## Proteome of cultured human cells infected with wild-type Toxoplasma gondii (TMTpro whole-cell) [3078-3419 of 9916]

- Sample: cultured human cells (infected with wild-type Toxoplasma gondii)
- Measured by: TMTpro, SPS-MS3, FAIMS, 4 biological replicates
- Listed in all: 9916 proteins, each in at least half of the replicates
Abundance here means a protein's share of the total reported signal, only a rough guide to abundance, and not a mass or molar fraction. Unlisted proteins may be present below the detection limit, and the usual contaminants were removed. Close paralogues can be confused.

Eukaryotic translation initiation factor 3 subunit H (EIF3H) from Homo sapiens: 55 ppm; Peregrin (BRPF1) from Homo sapiens: 55 ppm; Motile sperm domain-containing protein 2 (MOSPD2) from Homo sapiens: 55 ppm; UDP-glucose 4-epimerase (TGGT1_225880) from Toxoplasma gondii: 55 ppm; Midasin (TGGT1_242625) from Toxoplasma gondii: 55 ppm; Methyl-CpG-binding protein 2 (MECP2) from Homo sapiens: 55 ppm; Proteasome-interacting thioredoxin domain-containing protein (TGGT1_218530) from Toxoplasma gondii: 55 ppm; Transcription and mRNA export factor ENY2 (ENY2) from Homo sapiens: 55 ppm; Mitochondrial intermediate peptidase (MIPEP) from Homo sapiens: 55 ppm; Purine nucleoside phosphorylase (PNP) from Homo sapiens: 55 ppm; Adenylosuccinate lyase (TGGT1_263190) from Toxoplasma gondii: 55 ppm; PEST proteolytic signal-containing nuclear protein (PCNP) from Homo sapiens: 55 ppm; Signal peptidase complex catalytic subunit SEC11A (SEC11A) from Homo sapiens: 55 ppm; Ribonuclease P protein subunit p20 (POP7) from Homo sapiens: 55 ppm; Serine/threonine-protein phosphatase 5 (PPP5C) from Homo sapiens: 55 ppm; Small ribosomal subunit protein mS27 (MRPS27) from Homo sapiens: 55 ppm; Transcription initiation factor TFIID complex subunit TAF8 (TGGT1_313810) from Toxoplasma gondii: 55 ppm; Uncharacterized protein (TGGT1_319510) from Toxoplasma gondii: 55 ppm; Integrin alpha-5 (ITGA5) from Homo sapiens: 55 ppm; Tyrosine--tRNA ligase, mitochondrial (YARS2) from Homo sapiens: 55 ppm; Annexin A11 (ANXA11) from Homo sapiens: 54 ppm; Protein FAM50A (FAM50A) from Homo sapiens: 54 ppm; Germinal-center associated nuclear protein (MCM3AP) from Homo sapiens: 54 ppm; Uncharacterized protein (TGGT1_237880) from Toxoplasma gondii: 54 ppm; Polyhomeotic-like protein 2 (PHC2) from Homo sapiens: 54 ppm; Ubiquinol-cytochrome C family reductase UQCRX/QCR9-like protein (TGGT1_201880) from Toxoplasma gondii: 54 ppm; Peptidyl-prolyl cis-trans isomerase (TGGT1_227850) from Toxoplasma gondii: 54 ppm; Phosphoglycerate mutase family protein (TGGT1_258540) from Toxoplasma gondii: 54 ppm.
Uncharacterized protein (TGGT1_228770) from Toxoplasma gondii: 54 ppm; Structural maintenance of chromosomes protein 5 (SMC5) from Homo sapiens: 54 ppm; Trichohyalin (TGGT1_225200) from Toxoplasma gondii: 54 ppm; Uroporphyrinogen decarboxylase (TGGT1_289940) from Toxoplasma gondii: 54 ppm; Elongin-A (ELOA) from Homo sapiens: 54 ppm; CD166 antigen (ALCAM) from Homo sapiens: 54 ppm; Pantoate-beta-alanine ligase (TGGT1_265870B) from Toxoplasma gondii: 54 ppm; UPF0488 protein C8orf33 (C8orf33) from Homo sapiens: 54 ppm; Cleavage and polyadenylation specificity factor subunit 6 (CPSF6) from Homo sapiens: 54 ppm; RL domain-containing protein (TGGT1_224130) from Toxoplasma gondii: 54 ppm; Cyclic nucleotide-binding domain-containing protein (TGGT1_295850) from Toxoplasma gondii: 54 ppm; KH domain-containing, RNA-binding, signal transduction-associated protein 3 (KHDRBS3) from Homo sapiens: 54 ppm; Rab11 family-interacting protein 1 (RAB11FIP1) from Homo sapiens: 54 ppm; Glycerol-3-phosphate-acyltransferase (TGGT1_256980) from Toxoplasma gondii: 54 ppm; Uncharacterized protein (TGGT1_267650) from Toxoplasma gondii: 54 ppm; Histone arginine methyltransferase PRMT3 (TGGT1_252420) from Toxoplasma gondii: 54 ppm; Protein kinase domain-containing protein (TGGT1_321650) from Toxoplasma gondii: 54 ppm; RAB43, member RAS oncogene family protein (TGGT1_203870) from Toxoplasma gondii: 54 ppm; DNA-directed RNA polymerase II RPB3 (TGGT1_238190) from Toxoplasma gondii: 54 ppm; Uncharacterized protein (TGGT1_310170) from Toxoplasma gondii: 54 ppm; Alpha-galactosidase A (GLA) from Homo sapiens: 54 ppm; Sterol-4-alpha-carboxylate 3-dehydrogenase, decarboxylating (NSDHL) from Homo sapiens: 54 ppm; Protein FAM98B (FAM98B) from Homo sapiens: 54 ppm; Signal peptidase complex subunit 2 (SPCS2) from Homo sapiens: 54 ppm; Glyoxalase domain-containing protein 4 (GLOD4) from Homo sapiens: 54 ppm; Proton-coupled zinc antiporter SLC30A1 (SLC30A1) from Homo sapiens: 54 ppm; Zinc finger cdgsh type protein (TGGT1_260870) from Toxoplasma gondii: 54 ppm; Histone arginine methyltransferase PRMT5 (TGGT1_215560) from Toxoplasma gondii: 54 ppm.
Uncharacterized protein (TGGT1_212210) from Toxoplasma gondii: 54 ppm; Zyxin (ZYX) from Homo sapiens: 54 ppm; ubiquitinyl hydrolase 1 (TGGT1_260510) from Toxoplasma gondii: 54 ppm; Serine/threonine-protein kinase PAK 2 (PAK2) from Homo sapiens: 54 ppm; Acyl transferase domain-containing protein (TGGT1_225990) from Toxoplasma gondii: 54 ppm; Uncharacterized protein (TGGT1_235340) from Toxoplasma gondii: 54 ppm; Dedicator of cytokinesis protein 7 (DOCK7) from Homo sapiens: 54 ppm; Small ribosomal subunit protein uS2m (MRPS2) from Homo sapiens: 54 ppm; Exosome complex component MTR3 (EXOSC6) from Homo sapiens: 53 ppm; Rho GTPase-activating protein 11A (ARHGAP11A) from Homo sapiens: 53 ppm; Ubiquitin-like modifier-activating enzyme 6 (UBA6) from Homo sapiens: 53 ppm; Guanine nucleotide-binding protein subunit alpha-13 (GNA13) from Homo sapiens: 53 ppm; Ras-related protein Rab-21 (RAB21) from Homo sapiens: 53 ppm; Glutamine and serine-rich protein 1 (QSER1) from Homo sapiens: 53 ppm; Cytochrome b5 family heme/steroid binding domain-containing protein (TGGT1_313580) from Toxoplasma gondii: 53 ppm; Actin-related protein 3 (ACTR3) from Homo sapiens: 53 ppm; PALM2-AKAP2 fusion protein (PALM2AKAP2) from Homo sapiens: 53 ppm; Ser/Thr phosphatase family protein (TGGT1_297650) from Toxoplasma gondii: 53 ppm; Methylmalonate-semialdehyde/malonate-semialdehyde dehydrogenase [acylating], mitochondrial (ALDH6A1) from Homo sapiens: 53 ppm; Sof1 family domain-containing protein (TGGT1_233410) from Toxoplasma gondii: 53 ppm; Thymosin beta-4 (TMSB4X) from Homo sapiens: 53 ppm; IgA-specific metalloendopeptidase (TGGT1_226950) from Toxoplasma gondii: 53 ppm; Endoribonuclease LACTB2 (LACTB2) from Homo sapiens: 53 ppm; Eukaryotic translation initiation factor 6 (EIF6) from Toxoplasma gondii: 53 ppm; Putative tRNA (Cytosine(34)-C(5))-methyltransferase (TGGT1_255250) from Toxoplasma gondii: 53 ppm; Uncharacterized protein (TGGT1_222350) from Toxoplasma gondii: 53 ppm; Transmembrane protein (TGGT1_221480) from Toxoplasma gondii: 53 ppm; Ribosomal RNA-processing protein 7 homolog A (RRP7A) from Homo sapiens: 53 ppm.
Replication factor C subunit 1 (TGGT1_235170) from Toxoplasma gondii: 53 ppm; Dihydropteridine reductase (QDPR) from Homo sapiens: 53 ppm; Zinc finger protein 281 (ZNF281) from Homo sapiens: 53 ppm; Ribosomal oxygenase 1 (RIOX1) from Homo sapiens: 53 ppm; Transducin beta-like protein TBL1 (TGGT1_309140) from Toxoplasma gondii: 53 ppm; LYAR-type C2HC zinc finger protein (TGGT1_223668) from Toxoplasma gondii: 53 ppm; Histone acetyltransferase KAT7 (KAT7) from Homo sapiens: 53 ppm; UBA/TS-N domain-containing protein (TGGT1_232180) from Toxoplasma gondii: 53 ppm; NADH-cytochrome b5 reductase (TGGT1_262910) from Toxoplasma gondii: 53 ppm; AP2 domain transcription factor AP2XII-4 (TGGT1_247700) from Toxoplasma gondii: 53 ppm; TATA box-binding protein-associated factor RNA polymerase I subunit C (TAF1C) from Homo sapiens: 53 ppm; rRNA methyltransferase 3, mitochondrial (MRM3) from Homo sapiens: 53 ppm; Glutaryl-CoA dehydrogenase, mitochondrial (GCDH) from Homo sapiens: 53 ppm; V-type proton ATPase subunit H (ATP6V1H) from Homo sapiens: 53 ppm; ATP-dependent RNA helicase (TGGT1_205540) from Toxoplasma gondii: 53 ppm; Arginine and glutamate-rich protein 1 (ARGLU1) from Homo sapiens: 53 ppm; Fragile X messenger ribonucleoprotein 1 (FMR1) from Homo sapiens: 52 ppm; Phosphoserine aminotransferase (PSAT1) from Homo sapiens: 52 ppm; RNA-binding protein 27 (RBM27) from Homo sapiens: 52 ppm; P-type Cu(+) transporter (TGGT1_312100) from Toxoplasma gondii: 52 ppm; Na(+)/H(+) exchange regulatory cofactor NHE-RF1 (NHERF1) from Homo sapiens: 52 ppm; Melanoma inhibitory activity protein 2 (MIA2) from Homo sapiens: 52 ppm; BAR/IMD domain-containing adapter protein 2 (BAIAP2) from Homo sapiens: 52 ppm; Phosphatidylinositide phosphatase SAC2 (INPP5F) from Homo sapiens: 52 ppm; Apical complex lysine methyltransferase (TGGT1_216080) from Toxoplasma gondii: 52 ppm; C2H2-type domain-containing protein (TGGT1_259650) from Toxoplasma gondii: 52 ppm; Transcription factor MafK (MAFK) from Homo sapiens: 52 ppm; Selenoprotein M (SELENOM) from Homo sapiens: 52 ppm.
Cleavage stimulation factor subunit 1 (CSTF1) from Homo sapiens: 52 ppm; Ribosome biogenesis protein NOP53 (TGGT1_263440) from Toxoplasma gondii: 52 ppm; WD repeat-containing protein 76 (WDR76) from Homo sapiens: 52 ppm; Lipid droplet-regulating VLDL assembly factor AUP1 (AUP1) from Homo sapiens: 52 ppm; Putative IWS1 transcription factor (TGGT1_227560) from Toxoplasma gondii: 52 ppm; WD domain, G-beta repeat-containing protein (TGGT1_254480) from Toxoplasma gondii: 52 ppm; Uncharacterized protein (TGGT1_247030) from Toxoplasma gondii: 52 ppm; 28S rRNA (cytosine-C(5))-methyltransferase (NSUN5) from Homo sapiens: 52 ppm; Mitochondrial import inner membrane translocase subunit Tim8 B (TIMM8B) from Homo sapiens: 52 ppm; Na(+)/H(+) exchange regulatory cofactor NHE-RF2 (NHERF2) from Homo sapiens: 52 ppm; Reticulon-4 (RTN4) from Homo sapiens: 52 ppm; Neurolysin, mitochondrial (NLN) from Homo sapiens: 52 ppm; Carboxypeptidase D (CPD) from Homo sapiens: 52 ppm; Transmembrane protein (TGGT1_287270) from Toxoplasma gondii: 52 ppm; Ataxin-2 (ATXN2) from Homo sapiens: 52 ppm; Tetratricopeptide repeat-containing protein (TGGT1_262100) from Toxoplasma gondii: 52 ppm; E3 ubiquitin-protein ligase MYCBP2 (MYCBP2) from Homo sapiens: 52 ppm; Mitochondrial potassium channel (CCDC51) from Homo sapiens: 52 ppm; ER membrane protein complex subunit 2 (EMC2) from Homo sapiens: 52 ppm; Uncharacterized protein (TGGT1_301250) from Toxoplasma gondii: 52 ppm; NSFL1 cofactor p47 (NSFL1C) from Homo sapiens: 52 ppm; Dolichyl-diphosphooligosaccharide--protein glycosyltransferase subunit STT3B (STT3B) from Homo sapiens: 52 ppm; Putative pre-rRNA-processing protein PNO1 (TGGT1_220490) from Toxoplasma gondii: 52 ppm; Actin-related protein ARP4A (TGGT1_253040) from Toxoplasma gondii: 52 ppm; Uncharacterized protein (TGGT1_217900) from Toxoplasma gondii: 52 ppm; Uncharacterized protein (TGGT1_227920) from Toxoplasma gondii: 52 ppm; Hsp90 domain-containing protein (TGGT1_310430A) from Toxoplasma gondii: 51 ppm; Adenylosuccinate lyase (ADSL) from Homo sapiens: 51 ppm.
Tripeptidyl-peptidase 2 (TPP2) from Homo sapiens: 51 ppm; Putative small GTP binding protein rab1a (TGGT1_214770) from Toxoplasma gondii: 51 ppm; Atlastin GTPase 3 (ATL3) from Homo sapiens: 51 ppm; Uncharacterized protein (TGGT1_222270) from Toxoplasma gondii: 51 ppm; U6 snRNA-associated Sm-like protein LSm4 (LSM4) from Toxoplasma gondii: 51 ppm; CRAL/TRIO domain-containing protein (TGGT1_297180) from Toxoplasma gondii: 51 ppm; U3 small nucleolar RNA-associated protein 15 homolog (UTP15) from Homo sapiens: 51 ppm; Nucleoporin NSP1-like C-terminal domain-containing protein (TGGT1_273850) from Toxoplasma gondii: 51 ppm; At hook motif protein (TGGT1_206640) from Toxoplasma gondii: 51 ppm; Protein phosphatase 1G (PPM1G) from Homo sapiens: 51 ppm; Periodic tryptophan protein 2 homolog (PWP2) from Homo sapiens: 51 ppm; Tetratricopeptide repeat protein 1 (TTC1) from Homo sapiens: 51 ppm; Rab 5 (TGGT1_267810) from Toxoplasma gondii: 51 ppm; Ubiquitin carboxyl-terminal hydrolase 14 (USP14) from Homo sapiens: 51 ppm; Putative ubiquitin specific protease 39 isoform 2 (TGGT1_294360) from Toxoplasma gondii: 51 ppm; Nucleoporin NUP188 (NUP188) from Homo sapiens: 51 ppm; Acyltransferase domain-containing protein (TGGT1_240860) from Toxoplasma gondii: 51 ppm; EH domain-binding protein 1 (EHBP1) from Homo sapiens: 51 ppm; Ribosome production factor 1 (RPF1) from Homo sapiens: 51 ppm; Integrator complex subunit 12 (INTS12) from Homo sapiens: 51 ppm; WD domain, G-beta repeat-containing protein (TGGT1_315140) from Toxoplasma gondii: 51 ppm; Tumor susceptibility gene 101 protein (TSG101) from Homo sapiens: 51 ppm; Protocadherin Fat 1 (FAT1) from Homo sapiens: 51 ppm; Leukotriene A-4 hydrolase (LTA4H) from Homo sapiens: 51 ppm; 1,4-alpha-glucan branching enzyme (TGGT1_209960) from Toxoplasma gondii: 51 ppm; Chromatin assembly factor 1 subunit B (CHAF1B) from Homo sapiens: 51 ppm; Fibronectin type III domain-containing protein 3B (FNDC3B) from Homo sapiens: 51 ppm; Protein S100-A10 (S100A10) from Homo sapiens: 51 ppm.
Structural maintenance of chromosomes protein (TGGT1_297800) from Toxoplasma gondii: 51 ppm; Uncharacterized protein (TGGT1_297830) from Toxoplasma gondii: 51 ppm; Protein ITPRID2 (ITPRID2) from Homo sapiens: 51 ppm; Microneme protein MIC7 (TGGT1_261780) from Toxoplasma gondii: 51 ppm; Glyoxylate reductase/hydroxypyruvate reductase (GRHPR) from Homo sapiens: 50 ppm; Thimet oligopeptidase (THOP1) from Homo sapiens: 50 ppm; E3 ubiquitin protein ligase (TGGT1_217220) from Toxoplasma gondii: 50 ppm; Ectonucleotide pyrophosphatase/phosphodiesterase family member 1 (ENPP1) from Homo sapiens: 50 ppm; Bromodomain-containing protein 3 (BRD3) from Homo sapiens: 50 ppm; Aldehyde dehydrogenase family 3 member A2 (ALDH3A2) from Homo sapiens: 50 ppm; Uncharacterized protein (TGGT1_216210) from Toxoplasma gondii: 50 ppm; Transmembrane protein (TGGT1_217530) from Toxoplasma gondii: 50 ppm; Ubiquitin-conjugating enzyme E2 variant 2 (UBE2V2) from Homo sapiens: 50 ppm; Large ribosomal subunit protein mL38 (MRPL38) from Homo sapiens: 50 ppm; Protein SEC13 homolog (SEC13) from Homo sapiens: 50 ppm; Cytochrome c oxidase subunit 7A2, mitochondrial (COX7A2) from Homo sapiens: 50 ppm; Glycogen phosphorylase, liver form (PYGL) from Homo sapiens: 50 ppm; Elongin-C (ELOC) from Homo sapiens: 50 ppm; CD2 antigen cytoplasmic tail-binding protein 2 (CD2BP2) from Homo sapiens: 50 ppm; Phosphotransferase enzyme family protein (TGGT1_265000) from Toxoplasma gondii: 50 ppm; Myristoylated alanine-rich C-kinase substrate (MARCKS) from Homo sapiens: 50 ppm; Bacterial surface antigen (D15) domain-containing protein (TGGT1_205570) from Toxoplasma gondii: 50 ppm; TOX high mobility group box family member 4 (TOX4) from Homo sapiens: 50 ppm; DEAD box protein 1 (TGGT1_207430) from Toxoplasma gondii: 50 ppm; Putative thioredoxin (TGGT1_216510) from Toxoplasma gondii: 50 ppm; 28 kDa heat- and acid-stable phosphoprotein (PDAP1) from Homo sapiens: 50 ppm; Acetyl-CoA carboxylase 1 (ACACA) from Homo sapiens: 50 ppm; Large ribosomal subunit protein mL55 (MRPL55) from Homo sapiens: 50 ppm.
Cullin-associated NEDD8-dissociated protein 1 (CAND1) from Homo sapiens: 50 ppm; Transmembrane protein (TGGT1_220890) from Toxoplasma gondii: 50 ppm; Zinc finger, C3HC4 type (RING finger) domain-containing protein (TGGT1_223880) from Toxoplasma gondii: 50 ppm; PWI domain-containing protein (TGGT1_270770) from Toxoplasma gondii: 50 ppm; Large ribosomal subunit protein bL19m (MRPL19) from Homo sapiens: 50 ppm; Putative polypeptide n-acetylgalactosaminyltransferase 12 (TGGT1_258770) from Toxoplasma gondii: 50 ppm; Proteasome subunit beta type-5 (PSMB5) from Homo sapiens: 50 ppm; Orotidine 5'-phosphate decarboxylase (TGGT1_259690) from Toxoplasma gondii: 50 ppm; RNA-binding protein 5 (RBM5) from Homo sapiens: 50 ppm; Synaptic vesicle membrane protein VAT-1 homolog (VAT1) from Homo sapiens: 50 ppm; Small ribosomal subunit protein uS10 (RPS20) from Homo sapiens: 50 ppm; Fibroblast growth factor 2 (FGF2) from Homo sapiens: 50 ppm; Uncharacterized protein (TGGT1_209700) from Toxoplasma gondii: 50 ppm; Alpha-endosulfine (ENSA) from Homo sapiens: 50 ppm; Aminopeptidase B (RNPEP) from Homo sapiens: 50 ppm; Microprotein domain-containing protein (TGGT1_208440) from Toxoplasma gondii: 50 ppm; 26S proteasome non-ATPase regulatory subunit 5 (PSMD5) from Homo sapiens: 50 ppm; Uncharacterized protein (TGGT1_209680) from Toxoplasma gondii: 50 ppm; Zinc finger CCCH domain-containing protein 18 (ZC3H18) from Homo sapiens: 50 ppm; Transducin-like enhancer protein 3 (TLE3) from Homo sapiens: 50 ppm; General transcription factor 3C polypeptide 5 (GTF3C5) from Homo sapiens: 50 ppm; Sepiapterin reductase (SPR) from Homo sapiens: 50 ppm; Small ribosomal subunit protein bS6m (MRPS6) from Homo sapiens: 50 ppm; UTP--glucose-1-phosphate uridylyltransferase (UGP2) from Homo sapiens: 50 ppm; Endoplasmic reticulum lectin (OS9) from Homo sapiens: 49 ppm; Adhesion G-protein coupled receptor G6 (ADGRG6) from Homo sapiens: 49 ppm; Fermitin family homolog 2 (FERMT2) from Homo sapiens: 49 ppm; Syntaxin-4 (STX4) from Homo sapiens: 49 ppm.
Sorting and assembly machinery component 50 homolog (SAMM50) from Homo sapiens: 49 ppm; HCLS1-associated protein X-1 (HAX1) from Homo sapiens: 49 ppm; DNA-directed RNA polymerase subunit beta (TGGT1_297530) from Toxoplasma gondii: 49 ppm; ThiF family protein (TGGT1_311500) from Toxoplasma gondii: 49 ppm; RCC1-like G exchanging factor-like protein (RCC1L) from Homo sapiens: 49 ppm; Uncharacterized protein (TGGT1_290710) from Toxoplasma gondii: 49 ppm; UV excision repair protein RAD23 homolog B (RAD23B) from Homo sapiens: 49 ppm; Brix domain-containing protein (TGGT1_222000) from Toxoplasma gondii: 49 ppm; Ribosome assembly factor mrt4 (TGGT1_255320) from Toxoplasma gondii: 49 ppm; ER membrane protein complex subunit 8 (EMC8) from Homo sapiens: 49 ppm; Survival of motor neuron-related-splicing factor 30 (SMNDC1) from Homo sapiens: 49 ppm; Uncharacterized protein (TGGT1_229640) from Toxoplasma gondii: 49 ppm; Putative rhoptry protein (TGGT1_315210) from Toxoplasma gondii: 49 ppm; Transmembrane protein (TGGT1_253370) from Toxoplasma gondii: 49 ppm; Mediator of RNA polymerase II transcription subunit 15 (MED15) from Homo sapiens: 49 ppm; Tryptophan--tRNA ligase, mitochondrial (WARS2) from Homo sapiens: 49 ppm; Putative autophagy-related protein 7 atg7 (TGGT1_229690) from Toxoplasma gondii: 49 ppm; Uncharacterized protein (TGGT1_275990) from Toxoplasma gondii: 49 ppm; tRNA (Uracil-5-)-methyltransferase (TGGT1_250750) from Toxoplasma gondii: 49 ppm; Small ribosomal subunit protein bS16m (MRPS16) from Homo sapiens: 49 ppm; Ubinuclein-1 (UBN1) from Homo sapiens: 49 ppm; ATP-dependent DNA helicase DDX31 (DDX31) from Homo sapiens: 49 ppm; Probable ribosome biogenesis protein RLP24 (RSL24D1) from Homo sapiens: 49 ppm; Putative eukaryotic porin (TGGT1_218280) from Toxoplasma gondii: 49 ppm; non-specific serine/threonine protein kinase (TGGT1_294560) from Toxoplasma gondii: 49 ppm; Transcription initiation factor TFIID subunit 9 (TAF9) from Homo sapiens: 49 ppm; Sodium/potassium-transporting ATPase subunit beta-1 (ATP1B1) from Homo sapiens: 49 ppm; Transmembrane protein (TGGT1_305810) from Toxoplasma gondii: 49 ppm.
Negative elongation factor B (NELFB) from Homo sapiens: 49 ppm; dCMP deaminase (TGGT1_200430) from Toxoplasma gondii: 49 ppm; SAG-related sequence SRS16B (TGGT1_320190) from Toxoplasma gondii: 49 ppm; 4-hydroxy-3-methylbut-2-en-1-yl diphosphate synthase (TGGT1_262430) from Toxoplasma gondii: 49 ppm; Histone-lysine N-methyltransferase SUV39H1 (SUV39H1) from Homo sapiens: 49 ppm; Protein phosphatase 2C domain-containing protein (TGGT1_278510) from Toxoplasma gondii: 49 ppm; Poly [ADP-ribose] polymerase 2 (PARP2) from Homo sapiens: 49 ppm; GYF domain-containing protein (TGGT1_217010) from Toxoplasma gondii: 49 ppm; Uncharacterized protein (TGGT1_242270) from Toxoplasma gondii: 49 ppm; Uncharacterized protein (TGGT1_242570) from Toxoplasma gondii: 49 ppm; Cell division cycle-associated 7-like protein (CDCA7L) from Homo sapiens: 49 ppm; Uncharacterized protein (TGGT1_211460) from Toxoplasma gondii: 49 ppm; Apoptosis regulator BAX (BAX) from Homo sapiens: 49 ppm; Zinc finger CCCH domain-containing protein 4 (ZC3H4) from Homo sapiens: 49 ppm; SET domain-containing protein (TGGT1_227390) from Toxoplasma gondii: 48 ppm; Glycogen synthase kinase-3 beta (GSK3B) from Homo sapiens: 48 ppm; Pseudouridylate synthase 1 homolog (PUS1) from Homo sapiens: 48 ppm; Importin-5 (IPO5) from Homo sapiens: 48 ppm; Putative ubiquinol-cytochrome c reductase hinge protein (TGGT1_320140) from Toxoplasma gondii: 48 ppm; Nuclear factor NF-kappa-B p100 subunit (NFKB2) from Homo sapiens: 48 ppm; DNA-directed RNA polymerase II subunit RPB9 (POLR2I) from Homo sapiens: 48 ppm; SART-1 family protein (TGGT1_318140) from Toxoplasma gondii: 48 ppm; Ankyrin repeat-containing protein (TGGT1_261710) from Toxoplasma gondii: 48 ppm; Hydrolase, alpha/beta fold family protein (TGGT1_240830) from Toxoplasma gondii: 48 ppm; Dynamin-2 (DNM2) from Homo sapiens: 48 ppm; Mitochondrial ribosome and complex I assembly factor AltMIEF1 (MIEF1) from Homo sapiens: 48 ppm; Mis18-binding protein 1 (MIS18BP1) from Homo sapiens: 48 ppm; NADH dehydrogenase [ubiquinone] iron-sulfur protein 7, mitochondrial (NDUFS7) from Homo sapiens: 48 ppm.
Putative ARF1-directed GTPase-activating protein (TGGT1_225310) from Toxoplasma gondii: 48 ppm; Cwf15/Cwc15 cell cycle control protein (TGGT1_270740) from Toxoplasma gondii: 48 ppm; Transmembrane protein (TGGT1_201390) from Toxoplasma gondii: 48 ppm; SAG-related sequence SRS47C (TGGT1_275370) from Toxoplasma gondii: 48 ppm; Uncharacterized protein (TGGT1_239680) from Toxoplasma gondii: 48 ppm; Protein FAM3C (FAM3C) from Homo sapiens: 48 ppm; Uncharacterized protein (TGGT1_201140) from Toxoplasma gondii: 48 ppm; Zinc finger protein (TGGT1_254650) from Toxoplasma gondii: 48 ppm; WD domain, G-beta repeat-containing protein (TGGT1_248290) from Toxoplasma gondii: 48 ppm; Lipoprotein lipase (LPL) from Homo sapiens: 48 ppm; Integrin alpha-2 (ITGA2) from Homo sapiens: 48 ppm; Vacuolar sorting protein 9 (Vps9) domain-containing protein (TGGT1_230140) from Toxoplasma gondii: 48 ppm; Uncharacterized protein (TGGT1_225690) from Toxoplasma gondii: 48 ppm; OTU family cysteine protease (TGGT1_243510) from Toxoplasma gondii: 48 ppm; Death domain-associated protein 6 (DAXX) from Homo sapiens: 48 ppm; Actin, cytoplasmic 2 (ACTG1) from Homo sapiens: 48 ppm; Gap junction alpha-1 protein (GJA1) from Homo sapiens: 48 ppm; Protein TASOR 2 (TASOR2) from Homo sapiens: 48 ppm; DnaJ homolog subfamily C member 2 (DNAJC2) from Homo sapiens: 48 ppm; Vacuolar protein sorting-associated protein 35 (VPS35) from Homo sapiens: 48 ppm; Lysine-specific demethylase 5A (KDM5A) from Homo sapiens: 48 ppm; Zinc knuckle domain-containing protein (TGGT1_321560) from Toxoplasma gondii: 48 ppm; Uncharacterized protein (TGGT1_246940) from Toxoplasma gondii: 48 ppm; Barrier-to-autointegration factor (BANF1) from Homo sapiens: 48 ppm; Ankyrin repeat and KH domain-containing protein 1 (ANKHD1) from Homo sapiens: 48 ppm; Proteasome adapter and scaffold protein ECM29 (ECPAS) from Homo sapiens: 48 ppm; SAG-related sequence SRS38B (TGGT1_267140) from Toxoplasma gondii: 48 ppm; Spartin (SPART) from Homo sapiens: 48 ppm.
Partner of Y14 and mago (PYM1) from Homo sapiens: 48 ppm; Casein kinase II subunit beta (CSNK2B) from Homo sapiens: 48 ppm; Helicase SRCAP (SRCAP) from Homo sapiens: 48 ppm; 2OG-Fe(II) oxygenase family protein (TGGT1_204390) from Toxoplasma gondii: 48 ppm; Charged multivesicular body protein 4b (CHMP4B) from Homo sapiens: 48 ppm; SnoRNA binding domain-containing protein (TGGT1_244100) from Toxoplasma gondii: 48 ppm; Signal transducer and activator of transcription 1-alpha/beta (STAT1) from Homo sapiens: 47 ppm; Solute carrier family 2, facilitated glucose transporter member 1 (SLC2A1) from Homo sapiens: 47 ppm; Cytochrome c oxidase assembly factor 6 homolog (COA6) from Homo sapiens: 47 ppm; mRNA export factor GLE1 (GLE1) from Homo sapiens: 47 ppm; Coatomer subunit delta (ARCN1) from Homo sapiens: 47 ppm; Transmembrane protein (TGGT1_213910) from Toxoplasma gondii: 47 ppm; Frataxin, mitochondrial (FXN) from Homo sapiens: 47 ppm; Kinesin-like protein KIF18B (KIF18B) from Homo sapiens: 47 ppm; Ubiquitin-conjugating enzyme subfamily protein (TGGT1_319870) from Toxoplasma gondii: 47 ppm; Probable glutathione peroxidase 8 (GPX8) from Homo sapiens: 47 ppm; Uncharacterized protein (TGGT1_316255) from Toxoplasma gondii: 47 ppm; RAVE complex protein Rav1 C-terminal domain-containing protein (TGGT1_230000) from Toxoplasma gondii: 47 ppm; L-2-hydroxyglutarate dehydrogenase, mitochondrial (L2HGDH) from Homo sapiens: 47 ppm; Importin-7 (IPO7) from Homo sapiens: 47 ppm; High affinity cationic amino acid transporter 1 (SLC7A1) from Homo sapiens: 47 ppm; S-formylglutathione hydrolase (ESD) from Homo sapiens: 47 ppm; Thrombospondin-1 (THBS1) from Homo sapiens: 47 ppm; Calreticulin family protein (TGGT1_310320) from Toxoplasma gondii: 47 ppm; Peptidyl-prolyl cis-trans isomerase D (PPID) from Homo sapiens: 47 ppm; Uncharacterized protein (TGGT1_249440) from Toxoplasma gondii: 47 ppm; Sulfhydryl oxidase 2 (QSOX2) from Homo sapiens: 47 ppm; Glycylpeptide N-tetradecanoyltransferase 1 (NMT1) from Homo sapiens: 47 ppm.
Immune mapped protein 2 N-terminal domain-containing protein (TGGT1_225940) from Toxoplasma gondii: 47 ppm; RanBP2-type domain-containing protein (TGGT1_238510) from Toxoplasma gondii: 47 ppm; Putative centrin (TGGT1_260670) from Toxoplasma gondii: 47 ppm; Protein SCO2 homolog, mitochondrial (SCO2) from Homo sapiens: 47 ppm; Transformer-2 protein homolog alpha (TRA2A) from Homo sapiens: 47 ppm; 6-phosphogluconolactonase (PGLS) from Homo sapiens: 47 ppm.